**OYE2 NADPH dehydrogenase 2, Saccharomyces cerevisiae [Q03558]**

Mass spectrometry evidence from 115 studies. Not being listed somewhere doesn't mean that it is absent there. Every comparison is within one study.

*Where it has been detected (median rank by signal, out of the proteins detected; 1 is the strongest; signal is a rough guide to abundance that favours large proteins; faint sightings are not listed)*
cultured cells | no. 170 of 2700 (98 studies, middle half 100 to 260)
meiotic cells | no. 280 of 2600 (1 study)
colonies | no. 410 of 2500 (1 study)
yeast bread (Triticum aestivum with Saccharomyces cerevisiae) | no. 390 of 1400 (1 study)

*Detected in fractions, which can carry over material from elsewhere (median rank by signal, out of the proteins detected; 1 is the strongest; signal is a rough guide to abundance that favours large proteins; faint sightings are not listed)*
cultured cells, vacuoles | no. 88 of 1200 (3 studies, 74 to 330)
cultured cells, soluble fraction | no. 130 of 2200 (4 studies, 110 to 250)
cultured cells, cytosol | no. 210 of 2600 (1 study)
cultured cells, insoluble fraction | no. 420 of 3000 (2 studies, 410 to 420)
cultured cells, nucleus | no. 460 of 3400 (2 studies, 160 to 760)
cultured cells, monosome fraction F1 | no. 260 of 1000 (1 study)
cultured cells, 24,000 g pellet | no. 510 of 3400 (1 study)
cultured cells, 12,000 g pellet | no. 550 of 3600 (1 study)
cultured cells, 3,000 g pellet | no. 620 of 3900 (1 study)
cultured cells, 1,000 g pellet | no. 620 of 3900 (1 study)
cultured cells, 6,000 g pellet | no. 710 of 4000 (1 study)
cultured cells, mitochondria | no. 710 of 3300 (2 studies, 680 to 730)
cultured cells, 78,000 g pellet | no. 720 of 2800 (1 study)
cultured cells, chromatin | no. 1100 of 4600 (1 study)

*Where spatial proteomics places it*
cytosol | yeast cells

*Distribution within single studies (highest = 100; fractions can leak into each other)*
fractions of cultured cells: whole 100, crude membranes 12, carbonate-washed membranes 11, ER membranes, Rtn1 immunoisolation 2
fractions of cultured cells: cytosol 100, 3,000 g pellet 30, 1,000 g pellet 27, 6,000 g pellet 22, down to 78,000 g pellet 11

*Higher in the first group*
Saccharomyces cerevisiae yeast cells in beer fermentation; 24 h vs start of fermentation: 2.6-fold (n=2)
wild-type Saccharomyces cerevisiae cells grown in SCD medium; tunicamycin (4 h) vs untreated: 3-fold (n=4)
wild-type Saccharomyces cerevisiae cells grown in SCD medium; tunicamycin (4 h) vs untreated, in rpn4 deletion cells: 2-fold (n=4)
BY4741 yeast cells; NatB catalytic subunit (naa20) knockout vs wild type, both in synthetic complete medium at 30 °C: 1.7-fold (n=4)
Saccharomyces cerevisiae cells grown in synthetic complete glucose medium; ups1Δ vs wild type: 1.6-fold (n=4)
Saccharomyces cerevisiae cells; 42 °C for 60 min vs 25 °C, Hsf1-depleted Msn2/4-deleted cells: 4.7-fold (n=3)
Saccharomyces cerevisiae cells; 37 °C for 60 min vs 25 °C, Hsf1-depleted Msn2/4-deleted cells: 5.8-fold (n=3)
Saccharomyces cerevisiae cells; Hsf1 depletion with Msn2/Msn4 deletion vs wild type, at 37 °C for 60 min: 5.1-fold (n=3)
Saccharomyces cerevisiae cells; Hsf1 depletion with Msn2/Msn4 deletion vs wild type, at 42 °C for 60 min: 2.3-fold (n=3); this study has 2 more such comparisons
clarified lysate of Saccharomyces cerevisiae BY4742 cells from log-phase culture; desiccated and rehydrated soluble fraction vs total lysate: 1.7-fold (n=3)
whole-cell homogenate of Saccharomyces cerevisiae (strain SSY122) cells grown in SCD medium; 8 mM DTT (2 h) vs untreated: 3.3-fold (n=3)
whole-cell homogenate of Saccharomyces cerevisiae (strain SSY122) cells grown in SCD medium; 2 ug/ml tunicamycin (3 h) vs untreated: 2.5-fold (n=3)
haploid Saccharomyces cerevisiae cells grown in SCD medium; prior heat shock vs no heat shock, 1 h glucose starvation: 2.3-fold (n=4)
haploid Saccharomyces cerevisiae cells grown in SCD medium; prior heat shock vs no heat shock, 20 h glucose starvation: 2.2-fold (n=4)
haploid Saccharomyces cerevisiae cells grown in SCD medium; prior heat shock vs no heat shock, 1 h glucose starvation with antimycin A: 1.5-fold (n=4)
mitochondria isolated from Saccharomyces cerevisiae YPH499 cells; 37 °C vs 23 °C in wild type: 2.6-fold (n=4)

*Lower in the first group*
ymr1∆ inp53∆ mutant Saccharomyces cerevisiae cells; tryptophan-lacking vs tryptophan-containing medium, both in hydroxyurea: 1.5-fold (n=3)
Saccharomyces cerevisiae BY4741 cells grown in YPD; tif51A-3 eIF5A mutant vs wild-type, both at 25°C: 1.5-fold (n=3)
Saccharomyces cerevisiae cells; ethanol vs glucose as carbon source, wild type: 1.8-fold (n=4)

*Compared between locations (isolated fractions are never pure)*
Saccharomyces cerevisiae cells expressing Elo3 bait grown in SCD complete medium; Elo3-isolated ER membranes vs whole cell lysate: 23-fold lower (n=3)
Saccharomyces cerevisiae cells expressing Rtn1 bait grown in SCD complete medium; Rtn1-isolated ER membranes vs whole cell lysate: 21-fold lower (n=3)

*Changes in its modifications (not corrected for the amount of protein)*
S161 phosphorylation (Q03558): Saccharomyces cerevisiae wild-type cells grown in synthetic dextrose complete medium; nitrogen starvation vs exponential growth, wild type: 1.7-fold higher (n=6)
S353 phosphorylation (Q03558): Saccharomyces cerevisiae wild-type cells grown in synthetic dextrose complete medium; nitrogen starvation vs exponential growth, wild type: 1.6-fold lower (n=6)